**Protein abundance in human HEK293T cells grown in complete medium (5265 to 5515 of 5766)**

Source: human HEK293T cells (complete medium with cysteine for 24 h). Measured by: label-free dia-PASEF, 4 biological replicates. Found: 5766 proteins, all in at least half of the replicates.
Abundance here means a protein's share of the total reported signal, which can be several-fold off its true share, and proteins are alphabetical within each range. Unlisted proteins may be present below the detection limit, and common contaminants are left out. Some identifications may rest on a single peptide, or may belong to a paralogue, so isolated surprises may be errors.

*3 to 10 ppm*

| symbol | description |
| --- | --- |
| ABCB6 | ATP-binding cassette sub-family B member 6 |
| ABHD12 | Lysophosphatidylserine lipase ABHD12 |
| ACTMAP | Actin maturation protease |
| ACTR10 | Actin-related protein 10 |
| ACTR8 | Actin-related protein 8 |
| ADAM15 | Disintegrin and metalloproteinase domain-containing protein 15 |
| AKNA | Microtubule organization protein AKNA |
| AKT3 | RAC-gamma serine/threonine-protein kinase |
| ALPL | Alkaline phosphatase, tissue-nonspecific isozyme |
| ANKRD50 | Ankyrin repeat domain-containing protein 50 |
| APLF | Aprataxin and PNK-like factor |
| ARHGAP19 | Rho GTPase-activating protein 19 |
| ARHGAP32 | Rho GTPase-activating protein 32 |
| ARHGEF1 | Rho guanine nucleotide exchange factor 1 |
| ARVCF | Splicing regulator ARVCF |
| ASCC1 | Activating signal cointegrator 1 complex subunit 1 |
| ASF1B | Histone chaperone ASF1B |
| ATF6B | Cyclic AMP-dependent transcription factor ATF-6 beta |
| ATP2B2 | Plasma membrane calcium-transporting ATPase 2 |
| ATP6V1D | V-type proton ATPase subunit D |
| B3GAT3 | Galactosylgalactosylxylosylprotein 3-beta-glucuronosyltransferase 3 |
| BATF3 | Basic leucine zipper transcriptional factor ATF-like 3 |
| BCKDHA | 2-oxoisovalerate dehydrogenase subunit alpha, mitochondrial |
| BCL2L1 | Bcl-2-like protein 1 |
| BLTP3A | Bridge-like lipid transfer protein family member 3A |
| C1orf53 | Uncharacterized protein C1orf53 |
| C6orf120 | UPF0669 protein C6orf120 |
| CASP6 | Caspase-6 |
| CCDC82 | Coiled-coil domain-containing protein 82 |
| CDKN1A | Cyclin-dependent kinase inhibitor 1 |
| CELSR2 | Cadherin EGF LAG seven-pass G-type receptor 2 |
| CEMIP2 | Cell surface hyaluronidase CEMIP2 |
| CEP85L | Centrosomal protein of 85 kDa-like |
| CITED2 | Cbp/p300-interacting transactivator 2 |
| CLASP1 | CLIP-associating protein 1 |
| CNNM2 | Metal transporter CNNM2 |
| CNOT7 | CCR4-NOT transcription complex subunit 7 |
| COG8 | Conserved oligomeric Golgi complex subunit 8 |
| COL6A2 | Collagen alpha-2(VI) chain |
| CPT2 | Carnitine O-palmitoyltransferase 2, mitochondrial |
| CRIM1 | Cysteine-rich motor neuron 1 protein |
| CRMP1 | Dihydropyrimidinase-related protein 1 |
| CSNK1A1 | Casein kinase I isoform alpha |
| CSNK1G3 | Casein kinase I isoform gamma-3 |
| CTNNAL1 | Alpha-catulin |
| CTU2 | Cytoplasmic tRNA 2-thiolation protein 2 |
| DDX51 | ATP-dependent RNA helicase DDX51 |
| DHPS | Deoxyhypusine synthase |
| DHX29 | ATP-dependent RNA helicase DHX29 |
| DHX57 | Putative ATP-dependent RNA helicase DHX57 |
| DIP2A | Disco-interacting protein 2 homolog A |
| DMTF1 | Cyclin-D-binding Myb-like transcription factor 1 |
| DNAAF10 | Dynein axonemal assembly factor 10 |
| DNAJC19 | Mitochondrial import inner membrane translocase subunit TIM14 |
| DSCC1 | Sister chromatid cohesion protein DCC1 |
| DUS1L | tRNA-dihydrouridine(16/17) synthase [NAD(P)(+)]-like |
| DUSP12 | Dual specificity protein phosphatase 12 |
| DYNLL2 | Dynein light chain 2, cytoplasmic |
| EEF2K | Eukaryotic elongation factor 2 kinase |
| EIF2D | Eukaryotic translation initiation factor 2D |
| ELOVL5 | Very long chain fatty acid elongase 5 |
| EMC3 | ER membrane protein complex subunit 3 |
| EME1 | Structure-specific endonuclease subunit EME1 |
| EMILIN3 | EMILIN-3 |
| EXOC5 | Exocyst complex component 5 |
| FABP6 | Gastrotropin |
| FAM199X | Protein FAM199X |
| FDXR | NADPH:adrenodoxin oxidoreductase, mitochondrial |
| FERMT2 | Fermitin family homolog 2 |
| FIBP | Acidic fibroblast growth factor intracellular-binding protein |
| FMC1 | Protein FMC1 homolog |
| FMN2 | Formin-2 |
| FOXJ2 | Forkhead box protein J2 |
| FOXP1 | Forkhead box protein P1 |
| FRAT2 | GSK-3-binding protein FRAT2 |
| FREM2 | FRAS1-related extracellular matrix protein 2 |
| FZD6 | Frizzled-6 |
| GAN | Gigaxonin |
| GATA3 | Trans-acting T-cell-specific transcription factor GATA-3 |
| GIT2 | ARF GTPase-activating protein GIT2 |
| GJC1 | Gap junction gamma-1 protein |
| GLI2 | Zinc finger protein GLI2 |
| GLIPR2 | Golgi-associated plant pathogenesis-related protein 1 |
| GMPPA | Mannose-1-phosphate guanylyltransferase regulatory subunit alpha |
| GPX1 | Glutathione peroxidase 1 |
| GRPEL2 | GrpE protein homolog 2, mitochondrial |
| GSK3B | Glycogen synthase kinase-3 beta |
| HACL1 | 2-hydroxyacyl-CoA lyase 1 |
| HMGN4 | High mobility group nucleosome-binding domain-containing protein 4 |
| HSD17B11 | Estradiol 17-beta-dehydrogenase 11 |
| HSPA2 | Heat shock-related 70 kDa protein 2 |
| HTATIP2 | Protein HTATIP2 |
| ICOSLG | ICOS ligand |
| IFI27L2 | Interferon alpha-inducible protein 27-like protein 2 |
| IFIT5 | Interferon-induced protein with tetratricopeptide repeats 5 |
| IMP3 | U3 small nucleolar ribonucleoprotein protein IMP3 |
| IQSEC1 | IQ motif and SEC7 domain-containing protein 1 |
| IRS1 | Insulin receptor substrate 1 |
| JARID2 | Protein Jumonji |
| KAT6B | Histone acetyltransferase KAT6B |
| KEAP1 | Kelch-like ECH-associated protein 1 |
| KIF3A | Kinesin-like protein KIF3A |
| KMT2B | Histone-lysine N-methyltransferase 2B |
| KNTC1 | Kinetochore-associated protein 1 |
| LAMB2 | Laminin subunit beta-2 |
| LMBRD2 | G-protein coupled receptor-associated protein LMBRD2 |
| LRIG1 | Leucine-rich repeats and immunoglobulin-like domains protein 1 |
| LRRC4B | Leucine-rich repeat-containing protein 4B |
| MALSU1 | Mitochondrial assembly of ribosomal large subunit protein 1 |
| MAP3K21 | Mitogen-activated protein kinase kinase kinase 21 |
| MBNL3 | Muscleblind-like protein 3 |
| MCM9 | DNA helicase MCM9 |
| MECR | Enoyl-[acyl-carrier-protein] reductase, mitochondrial |
| MED6 | Mediator of RNA polymerase II transcription subunit 6 |
| MEIS3/MEIS3P1 | Homeobox protein Meis3 |
| MGARP | Protein MGARP |
| MITF | Microphthalmia-associated transcription factor |
| MNX1 | Motor neuron and pancreas homeobox protein 1 |
| MON2 | Protein MON2 homolog |
| MOXD1 | DBH-like monooxygenase protein 1 |
| MRPL19 | Large ribosomal subunit protein bL19m |
| MRPL21 | Large ribosomal subunit protein bL21m |
| MRPL23 | Large ribosomal subunit protein uL23m |
| MRPL27 | Large ribosomal subunit protein bL27m |
| MSL2 | E3 ubiquitin-protein ligase MSL2 |
| MTOR | Serine/threonine-protein kinase mTOR |
| MTRFR | Mitochondrial translation release factor in rescue |
| N4BP2 | NEDD4-binding protein 2 |
| NCBP2AS2 | Protein NCBP2AS2 |
| NEK7 | Serine/threonine-protein kinase Nek7 |
| NEO1 | Neogenin |
| NKX2-4 | Homeobox protein Nkx-2.4 |
| NME2P1 | Putative nucleoside diphosphate kinase |
| NOL6 | Nucleolar protein 6 |
| NOMO2 | BOS complex subunit NOMO2 |
| NT5C2 | Cytosolic purine 5'-nucleotidase |
| NUDT16L1 | Tudor-interacting repair regulator protein |
| OGFOD3 | 2-oxoglutarate and iron-dependent oxygenase domain-containing protein 3 |
| OTUD3 | OTU domain-containing protein 3 |
| OVCA2 | Esterase OVCA2 |
| PANK1 | Pantothenate kinase 1 |
| PDE6D | Retinal rod rhodopsin-sensitive cGMP 3',5'-cyclic phosphodiesterase subunit delta |
| PHF20L1 | PHD finger protein 20-like protein 1 |
| PIAS1 | E3 SUMO-protein ligase PIAS1 |
| PIAS3 | E3 SUMO-protein ligase PIAS3 |
| PLXNA1 | Plexin-A1 |
| POP1 | Ribonucleases P/MRP protein subunit POP1 |
| PPCS | Phosphopantothenate--cysteine ligase |
| PPP2R5E | Serine/threonine-protein phosphatase 2A 56 kDa regulatory subunit epsilon isoform |
| PTPRA | Receptor-type tyrosine-protein phosphatase alpha |
| PTPRS | Receptor-type tyrosine-protein phosphatase S |
| PVALB | Parvalbumin alpha |
| PXK | PX domain-containing protein kinase-like protein |
| QPCTL | Glutaminyl-peptide cyclotransferase-like protein |
| RAB3IP | Rab-3A-interacting protein |
| RAD51AP2 | RAD51-associated protein 2 |
| RAD54L2 | Helicase ARIP4 |
| RAD9A | Cell cycle checkpoint control protein RAD9A |
| RAP2A | Ras-related protein Rap-2a |
| RB1 | Retinoblastoma-associated protein |
| RBM20 | RNA-binding protein 20 |
| RBM41 | RNA-binding protein 41 |
| RBPJ | Recombining binding protein suppressor of hairless |
| RBPMS2 | RNA-binding protein with multiple splicing 2 |
| RDH14 | Retinol dehydrogenase 14 |
| RECQL5 | ATP-dependent DNA helicase Q5 |
| REPIN1 | DNA-binding protein REPIN1 |
| REST | RE1-silencing transcription factor |
| RNF149 | E3 ubiquitin-protein ligase RNF149 |
| RNF216 | E3 ubiquitin-protein ligase RNF216 |
| RNF34 | E3 ubiquitin-protein ligase RNF34 |
| ROBO3 | Roundabout homolog 3 |
| RPL26L1 | Ribosomal protein uL24-like |
| RPS6KA1 | Ribosomal protein S6 kinase alpha-1 |
| SAC3D1 | SAC3 domain-containing protein 1 |
| SEMA6A | Semaphorin-6A |
| SFT2D2 | Vesicle transport protein SFT2B |
| SIL1 | Nucleotide exchange factor SIL1 |
| SLC23A2 | Solute carrier family 23 member 2 |
| SMAD5 | Mothers against decapentaplegic homolog 5 |
| SMARCA1 | SWI/SNF-related matrix-associated actin-dependent regulator of chromatin subfamily A member 1 |
| SMCHD1 | Structural maintenance of chromosomes flexible hinge domain-containing protein 1 |
| SMIM11 | Small integral membrane protein 11 |
| SMIM12 | Small integral membrane protein 12 |
| SNX21 | Sorting nexin-21 |
| SOX7 | Transcription factor SOX-7 |
| SRC | Proto-oncogene tyrosine-protein kinase Src |
| SRR | Serine racemase |
| SSX2IP | Afadin- and alpha-actinin-binding protein |
| STIM2 | Stromal interaction molecule 2 |
| STXBP2 | Syntaxin-binding protein 2 |
| SUMF1 | Formylglycine-generating enzyme |
| TAF2 | Transcription initiation factor TFIID subunit 2 |
| TAF4B | Transcription initiation factor TFIID subunit 4B |
| TBC1D10A | TBC1 domain family member 10A |
| TBCEL | Tubulin-specific chaperone cofactor E-like protein |
| TBRG4 | FAST kinase domain-containing protein 4 |
| TDRD3 | Tudor domain-containing protein 3 |
| TET1 | Methylcytosine dioxygenase TET1 |
| TFB1M | Dimethyladenosine transferase 1, mitochondrial |
| THAP1 | THAP domain-containing protein 1 |
| TIMM22 | Mitochondrial import inner membrane translocase subunit Tim22 |
| TM9SF1 | Transmembrane 9 superfamily member 1 |
| TMEM243 | Transmembrane protein 243 |
| TMEM51 | Transmembrane protein 51 |
| TOX2 | TOX high mobility group box family member 2 |
| TRAPPC1 | Trafficking protein particle complex subunit 1 |
| TRIM27 | Zinc finger protein RFP |
| TRNT1 | CCA tRNA nucleotidyltransferase 1, mitochondrial |
| TRRAP | Transformation/transcription domain-associated protein |
| TSC2 | Tuberin |
| TSEN15 | tRNA-splicing endonuclease subunit Sen15 |
| TSEN34 | tRNA-splicing endonuclease subunit Sen34 |
| TTI1 | TELO2-interacting protein 1 homolog |
| TUSC2 | Tumor suppressor candidate 2 |
| UBE3A | Ubiquitin-protein ligase E3A |
| UHRF2 | E3 ubiquitin-protein ligase UHRF2 |
| UXT | Protein UXT |
| VAMP8 | Vesicle-associated membrane protein 8 |
| VPS45 | Vacuolar protein sorting-associated protein 45 |
| WDFY1 | WD repeat and FYVE domain-containing protein 1 |
| WDR3 | WD repeat-containing protein 3 |
| WDR37 | WD repeat-containing protein 37 |
| WDR73 | Integrator complex assembly factor WDR73 |
| XPNPEP3 | Xaa-Pro aminopeptidase 3 |
| XPO4 | Exportin-4 |
| XPO7 | Exportin-7 |
| XXYLT1 | Xyloside xylosyltransferase 1 |
| YIPF1 | Protein YIPF1 |
| YOD1 | Ubiquitin thioesterase OTU1 |
| ZC3H7B | Zinc finger CCCH domain-containing protein 7B |
| ZCCHC17 | Zinc finger CCHC domain-containing protein 17 |
| ZCCHC7 | Zinc finger CCHC domain-containing protein 7 |
| ZDHHC8 | Palmitoyltransferase ZDHHC8 |
| ZNF267 | Zinc finger protein 267 |
| ZNF536 | Zinc finger protein 536 |
| ZNF574 | Zinc finger protein 574 |
| ZNF580 | Zinc finger protein 580 |
| ZNF70 | Zinc finger protein 70 |
| ZNF740 | Zinc finger protein 740 |

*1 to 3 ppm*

| gene name | protein name |
| --- | --- |
| ALAS1 | 5-aminolevulinate synthase, non-specific, mitochondrial |
| APOL2 | Apolipoprotein L2 |
| ATP6V0C | V-type proton ATPase 16 kDa proteolipid subunit c |
| BNIP3L | BCL2/adenovirus E1B 19 kDa protein-interacting protein 3-like |
| CCHCR1 | Coiled-coil alpha-helical rod protein 1 |
| DDX56 | Probable ATP-dependent RNA helicase DDX56 |
| ILK | Scaffold protein ILK |
| KCTD20 | BTB/POZ domain-containing protein KCTD20 |
| PPTC7 | Protein phosphatase PTC7 homolog |
| TMEM181 | Transmembrane protein 181 |
| YIF1B | Protein YIF1B |